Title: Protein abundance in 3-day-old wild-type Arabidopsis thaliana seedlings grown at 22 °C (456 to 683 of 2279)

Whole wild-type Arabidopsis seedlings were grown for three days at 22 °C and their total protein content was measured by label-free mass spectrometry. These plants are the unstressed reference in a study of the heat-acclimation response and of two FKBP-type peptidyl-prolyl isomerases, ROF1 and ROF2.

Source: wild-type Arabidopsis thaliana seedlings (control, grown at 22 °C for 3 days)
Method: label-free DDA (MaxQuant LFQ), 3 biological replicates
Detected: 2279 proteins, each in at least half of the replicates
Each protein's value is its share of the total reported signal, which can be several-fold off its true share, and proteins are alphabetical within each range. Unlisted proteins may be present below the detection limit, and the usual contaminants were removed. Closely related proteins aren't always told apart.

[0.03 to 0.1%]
gene name	protein id	name
ACR11	Q9FZ47	ACT domain-containing protein ACR11
ACX3	P0CZ23	Acyl-coenzyme A oxidase 3, peroxisomal
ALAAT1	F4I7I0	Alanine aminotransferase 1, mitochondrial
ALDH2B4	Q9SU63	Aldehyde dehydrogenase family 2 member B4, mitochondrial
ANN1	Q9SYT0	Annexin D1
APA2	Q8VYL3	Aspartic proteinase A2
APS1	P55228	Glucose-1-phosphate adenylyltransferase small subunit, chloroplastic
At1g12230	Q56WS4	transaldolase
At1g14810	Q8VYI4	aspartate-semialdehyde dehydrogenase
At1g24360	P33207	3-oxoacyl-[acyl-carrier-protein] reductase, chloroplastic
At1g62780	Q8VY70	Dimethylallyl, adenosine tRNA methylthiotransferase
At2g14880	Q8RXG0	Uncharacterized protein At2g14880
At2g21160	P45434	Translocon-associated protein subunit alpha
At2g21390	Q9SJT9	Coatomer subunit alpha-2
At2g34700	O64586	Pollen Ole e 1 allergen and extensin family protein
At3g12390	Q9LHG9	Nascent polypeptide-associated complex subunit alpha-like protein 1
At3g13930	Q8RWN9	Dihydrolipoyllysine-residue acetyltransferase component 2 of pyruvate dehydrogenase complex, mitochondrial
At3g62120	Q9M1R2	Proline--tRNA ligase, cytoplasmic
At4g02530	O22773	Thylakoid lumenal 16.5 kDa protein, chloroplastic
At4g10480	Q9SZY1	Nascent polypeptide-associated complex subunit alpha-like protein 4
At4g21020	Q9SUB2	Late embryogenesis abundant protein (LEA) family protein
At4g22670	Q93YR3	FAM10 family protein At4g22670
At5g01670	Q8GXW0	At5g01670
At5g13450	Q96251	ATP synthase subunit O, mitochondrial
At5g14910	Q93VK7	AT5g14910/F2G14_30
At5g24490	Q94K97	30S ribosomal protein
At5g47030	Q96252	ATP synthase subunit delta', mitochondrial
atpE	P09468	ATP synthase epsilon chain, chloroplastic
BGLC1	Q8W112	Beta-D-glucan exohydrolase-like protein
CAD9	P42734	Probable cinnamyl alcohol dehydrogenase 9
CBSX3	Q9LEV3	CBS domain-containing protein CBSX3, mitochondrial
CFBP1	P25851	Fructose-1,6-bisphosphatase 1, chloroplastic
CHLD	Q9SJE1	Magnesium-chelatase subunit ChlD, chloroplastic
CLPB3	Q9LF37	Chaperone protein ClpB3, chloroplastic
CML13	Q94AZ4	Probable calcium-binding protein CML13
COX6B-1	Q9S7L9	Cytochrome c oxidase subunit 6b-1
CSY3	Q9SJH7	Citrate synthase 3, peroxisomal
CYS6	Q8H0X6	Cysteine proteinase inhibitor 6
CYSC1	Q9S757	Bifunctional L-3-cyanoalanine synthase/cysteine synthase C1, mitochondrial
CYTB5-E	Q42342	Cytochrome b5 isoform E
CYTC-1	O23138	Cytochrome c-1
DIM	Q39085	Delta(24)-sterol reductase
ERD14	P42763	Dehydrin ERD14
F17O14.21	Q9C9Y5	Putative elongation factor P (EF-P); 66839-65711
FLA8	O22126	Fasciclin-like arabinogalactan protein 8
FUM1	P93033	Fumarate hydratase 1, mitochondrial
GLB1	Q9ZST4	Nitrogen regulatory protein P-II homolog
GLN1-3	Q9LVI8	Glutamine synthetase cytosolic isozyme 1-3
GLO1	Q9LRR9	Glycolate oxidase 1
GLYR1	Q9LSV0	Glyoxylate/succinic semialdehyde reductase 1
GPX6	O48646	Probable phospholipid hydroperoxide glutathione peroxidase 6, mitochondrial
GRF9	Q96299	14-3-3-like protein GF14 mu
GSA1	P42799	Glutamate-1-semialdehyde 2,1-aminomutase 1, chloroplastic
GSTF9	O80852	Glutathione S-transferase F9
HCF136	O82660	Photosystem II stability/assembly factor HCF136, chloroplastic
HOL1	Q0WP12	Thiocyanate methyltransferase 1
HSP22.0	Q38806	22.0 kDa heat shock protein
HSP70-3	O65719	Heat shock 70 kDa protein 3
HSP70-9	Q8GUM2	Heat shock 70 kDa protein 9, mitochondrial
IPMS1	Q9LPR4	2-isopropylmalate synthase 1, chloroplastic
ISPG	F4K0E8	4-hydroxy-3-methylbut-2-en-1-yl diphosphate synthase (ferredoxin), chloroplastic
JAL11	Q5XF82	Jacalin-related lectin 11
LEA	Q96261	Probable dehydrin LEA
LEA26	O80576	At2g44060
LOX1	Q06327	Linoleate 9S-lipoxygenase 1
LPD2	F4JLP5	Dihydrolipoyl dehydrogenase 2, chloroplastic
MDAR2	Q93WJ8	Monodehydroascorbate reductase 2
MLP423	Q93VR4	MLP-like protein 423
MSD1	O81235	Superoxide dismutase [Mn] 1, mitochondrial
MSR4	P54150	Peptide methionine sulfoxide reductase A4, chloroplastic
MXA21.17	Q9FF39	Bifunctional inhibitor/lipid-transfer protein/seed storage 2S albumin superfamily protein
NAP1;2	Q9ZUP3	Nucleosome assembly protein 1;2
NDPK2	O64903	Nucleoside diphosphate kinase II, chloroplastic
NIT3	P46010	Nitrilase 3
OASB	P47999	Cysteine synthase, chloroplastic/chromoplastic
OEP162	Q0WMZ5	Outer envelope pore protein 16-2, chloroplastic
P23-1	Q8L7U4	Co-chaperone protein p23-1
PAB4	O22173	Polyadenylate-binding protein 4
PAB8	Q9FXA2	Polyadenylate-binding protein 8
PAC1	O81148	Proteasome subunit alpha type-4-A
PAF1	P34066	Proteasome subunit alpha type-1-A
PAP3	O82291	Probable plastid-lipid-associated protein 3, chloroplastic
PDIL1-2	Q9SRG3	Protein disulfide isomerase-like 1-2
PER57	Q43729	Peroxidase 57
petB	P56773	Cytochrome b6
PGD3	Q9FFR3	6-phosphogluconate dehydrogenase, decarboxylating 3, chloroplastic
PHB3	O04331	Prohibitin-3, mitochondrial
PKP1	Q9LIK0	Plastidial pyruvate kinase 1, chloroplastic
PMDH2	Q9ZP05	Malate dehydrogenase 2, peroxisomal
PME3	O49006	Pectinesterase/pectinesterase inhibitor 3
PORC	O48741	Protochlorophyllide reductase C, chloroplastic
PSAE2	Q9S714	Photosystem I reaction center subunit IV B, chloroplastic
QCR7-1	Q9SUU5	Cytochrome b-c1 complex subunit 7-1, mitochondrial
RANBP1A	Q9LMK7	Ran-binding protein 1 homolog a
REC1	F4HS99	Protein REDUCED CHLOROPLAST COVERAGE 1
RPL10	Q9FY50	Large ribosomal subunit protein uL10c
RPL15A/RPL15B	O23515	Large ribosomal subunit protein eL15z
RPL17	Q9M385	Large ribosomal subunit protein bL17c
RPL21	P51412	Large ribosomal subunit protein bL21c
RPL22C	Q9FE58	Large ribosomal subunit protein eL22y
RPL28C	Q9M0E2	Large ribosomal subunit protein eL28y
RPL29	Q9FJP3	Large ribosomal subunit protein uL29c
RPL35AD	P51422	Large ribosomal subunit protein eL33x
RPN1A	Q9SIV2	26S proteasome non-ATPase regulatory subunit 2 homolog A
RPS10B	Q9FFS8	Small ribosomal subunit protein eS10y
RPS13	P42732	Small ribosomal subunit protein uS13c
RPS19A	Q9SGA6	Small ribosomal subunit protein eS19z
RPS24A	Q9SS17	Small ribosomal subunit protein eS24z
RPS24B	Q8LC83	Small ribosomal subunit protein eS24y
RPS3AA	Q9CAV0	Small ribosomal subunit protein eS1z
RPS6A	O48549	Small ribosomal subunit protein eS6z
RPS7A	Q9C514	Small ribosomal subunit protein eS7z
RPS7C	Q8LD03	Small ribosomal subunit protein eS7x
RPT1A	Q9SSB5	26S proteasome regulatory subunit 7 homolog A
SCP2	Q9FMN0	Sterol carrier protein 2
SDH1-1	O82663	Succinate dehydrogenase [ubiquinone] flavoprotein subunit 1, mitochondrial
SEC31B	Q8L611	Protein transport protein SEC31 homolog B
SFGH	Q8LAS8	S-formylglutathione hydrolase
SIR	Q9LZ66	Assimilatory sulfite reductase (ferredoxin), chloroplastic
SKS5	Q9SGR6	AT1G76160 protein
STR4	Q9M158	Rhodanese-like domain-containing protein 4, chloroplastic
THF1	Q9SKT0	Protein THYLAKOID FORMATION 1, chloroplastic
TIC40	Q9FMD5	Protein TIC 40, chloroplastic
TL29	P82281	Thylakoid lumenal 29 kDa protein, chloroplastic
TRXM2	Q9SEU8	Thioredoxin M2, chloroplastic
TS1	Q9S7B5	Threonine synthase 1, chloroplastic
TSN1	Q8VZG7	Ribonuclease TUDOR 1
UBA1	P93028	Ubiquitin-activating enzyme E1 1
UGD2	Q9LIA8	UDP-glucose 6-dehydrogenase 2
UGP2	Q9M9P3	UTP--glucose-1-phosphate uridylyltransferase 2
VDAC2	Q9FJX3	Mitochondrial outer membrane protein porin 2
VHA-a3	Q8W4S4	V-type proton ATPase subunit a3
YchF1	Q9SA73	Obg-like ATPase 1

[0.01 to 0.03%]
gene	accession	name
ACCT2	Q8S4Y1	Acetyl-CoA acetyltransferase 2
ACO1	Q42560	Aconitate hydratase 1
AER	Q39172	NADPH-dependent oxidoreductase 2-alkenal reductase
AGT1	Q56YA5	Serine--glyoxylate aminotransferase
ALATS	P36428	Alanine--tRNA ligase
ALDH6B2	Q0WM29	Methylmalonate-semialdehyde dehydrogenase [acylating], mitochondrial
At1g09620	F4I116	Leucine--tRNA ligase, cytoplasmic
At1g54780	Q9ZVL6	UPF0603 protein At1g54780, chloroplastic
At1g70730	Q9SGC1	Probable phosphoglucomutase, cytoplasmic 2
At2g28490	Q9SK09	Vicilin-like seed storage protein At2g28490
At2g33210	Q8L7B5	Chaperonin CPN60-like 1, mitochondrial
At3g11930	F4J8J7	Adenine nucleotide alpha hydrolases-like superfamily protein
At3g15360	Q9SEU6	Thioredoxin M4, chloroplastic
At3g45310	Q8RWQ9	Thiol protease aleurain-like
At3g53040	Q9LF88	Late embryogenesis abundant protein At3g53040
At3g58140	Q94K73	Phenylalanine--tRNA ligase, chloroplastic/mitochondrial
At4g31490	Q9SV20	Coatomer subunit beta-2
At5g39570	Q9FKA5	Uncharacterized protein At5g39570
At5g42850	Q9FMN4	Thioredoxin-like protein Clot
ATJ3	Q94AW8	Chaperone protein dnaJ 3
ATPC	Q96250	ATP synthase subunit gamma, mitochondrial
BCA4	Q94CE4	Beta carbonic anhydrase 4
BFRUCT3	Q43348	Acid beta-fructofuranosidase 3, vacuolar
BXL4	Q9FLG1	Beta-D-xylosidase 4
CCT1	P28769	T-complex protein 1 subunit alpha
CCT3	Q84WV1	T-complex protein 1 subunit gamma
CCT7	Q9SF16	T-complex protein 1 subunit eta
CHLH	Q9FNB0	Magnesium-chelatase subunit ChlH, chloroplastic
CLPC2	Q9SXJ7	Chaperone protein ClpC2, chloroplastic
CLPR4	Q8LB10	ATP-dependent Clp protease proteolytic subunit-related protein 4, chloroplastic
CP12-1	O22914	Calvin cycle protein CP12-1, chloroplastic
CYOP	Q949P2	Probable cytosolic oligopeptidase A
CYS4	Q84WT8	Cysteine proteinase inhibitor 4
DHAD	Q9LIR4	Dihydroxy-acid dehydratase, chloroplastic
DHAR1	Q9FWR4	Glutathione S-transferase DHAR1, mitochondrial
DXR	Q9XFS9	1-deoxy-D-xylulose 5-phosphate reductoisomerase, chloroplastic
EIF4A1/TIF4A-3	P41376	Eukaryotic initiation factor 4A-1
EMB1241	Q94K56	GrpE protein homolog
EMB1467	Q9FGI6	NADH dehydrogenase [ubiquinone] iron-sulfur protein 1, mitochondrial
F15H11.2	Q9S791	At1g70770
FLA2	Q9SU13	Fasciclin-like arabinogalactan protein 2
FLA7	Q9SJ81	Fasciclin-like arabinogalactan protein 7
FQR1	Q9LSQ5	NAD(P)H dehydrogenase (quinone) FQR1
GDI2	O24653	Guanosine nucleotide diphosphate dissociation inhibitor 2
GRF4	P46077	14-3-3-like protein GF14 phi
GRF8	P48348	14-3-3-like protein G-BOX factor 14 kappa
GRXC1	Q8L8T2	Glutaredoxin-C1
GRXC2	Q9FNE2	Glutaredoxin-C2
GSTU20	Q8L7C9	Glutathione S-transferase U20
HCF244	O65502	Protein HIGH CHLOROPHYLL FLUORESCENCE PHENOTYPE 244, chloroplastic
IIL1	Q94AR8	3-isopropylmalate dehydratase large subunit, chloroplastic
KETCH1	Q93VS8	ARM repeat superfamily protein
LEA7	Q96270	Late embryogenesis abundant protein 7
LHCA2	Q9SYW8	Photosystem I chlorophyll a/b-binding protein 2, chloroplastic
MP3	Q9SK39	Probable steroid-binding protein 3
MTG13.11	A8MS48	Low-density receptor-like protein
NIR1	Q39161	Ferredoxin--nitrite reductase, chloroplastic
OVA6	Q9FYR6	Proline--tRNA ligase, chloroplastic/mitochondrial
PAD2	O24616	Proteasome subunit alpha type-7-B
PDH-E1 ALPHA	O24457	Pyruvate dehydrogenase E1 component subunit alpha-3, chloroplastic
PDX13	Q8L940	Pyridoxal 5'-phosphate synthase subunit PDX1.3
PGMP	Q9SCY0	Phosphoglucomutase, chloroplastic
POP2	Q94CE5	Gamma-aminobutyrate transaminase POP2, mitochondrial
PPC2	Q5GM68	Phosphoenolpyruvate carboxylase 2
PPOX1	P55826	Protoporphyrinogen oxidase 1, chloroplastic
psaC	P62090	Photosystem I iron-sulfur center
PSAT1	Q96255	Phosphoserine aminotransferase 1, chloroplastic
PSB27-1	Q9LR64	Photosystem II repair protein PSB27-H1, chloroplastic
PSB33	Q9C9I7	Rieske (2Fe-2S) domain-containing protein
PUMP1	O81845	Mitochondrial uncoupling protein 1
Q8L5U2	Q8L5U2	Putative malonyl-CoA:Acyl carrier protein transacylase
RABA1C/RABA1F	Q9FK68	Ras-related protein RABA1c
RGGB	O23593	RGG repeats nuclear RNA binding protein B
RH56/RH15	Q9LFN6	DEAD-box ATP-dependent RNA helicase 56
RPL31	Q9FWS4	Large ribosomal subunit protein bL31c
RPL38A	O22860	Large ribosomal subunit protein eL38z/eL38y
RPN6	Q9LP45	26S proteasome non-ATPase regulatory subunit 11 homolog
RPP1A	Q8LCW9	Large ribosomal subunit protein P1w
rps12-A	P62126	Small ribosomal subunit protein uS12cz/uS12cy
rps2	P56797	Small ribosomal subunit protein uS2c
RPS2B/RPS2A	Q93VB8	Small ribosomal subunit protein uS5y/uS5u/uS5v
rps4	P56799	Small ribosomal subunit protein uS4c
RPT6A/RPT6B	Q9C5U3	26S proteasome regulatory subunit 8 homolog A
SBP2	Q93WN0	Selenium-binding protein 2
SBT1.7	O65351	Subtilisin-like protease SBT1.7
SBTI1.1	Q84WS0	Subtilisin-like protease SBT1.1
SDH5	Q9SX77	Succinate dehydrogenase subunit 5, mitochondrial
SPDSYN1	Q9ZUB3	Spermidine synthase 1
THFS	Q9SPK5	Formate--tetrahydrofolate ligase
THRRS	O04630	Threonine--tRNA ligase, mitochondrial 1
TIC62	Q8H0U5	Protein TIC 62, chloroplastic
TIF3A1	Q9LD55	Eukaryotic translation initiation factor 3 subunit A
TIF3C1	O49160	Eukaryotic translation initiation factor 3 subunit C
TUBB4	P24636	Tubulin beta-4 chain
VIPP1	O80796	Membrane-associated protein VIPP1, chloroplastic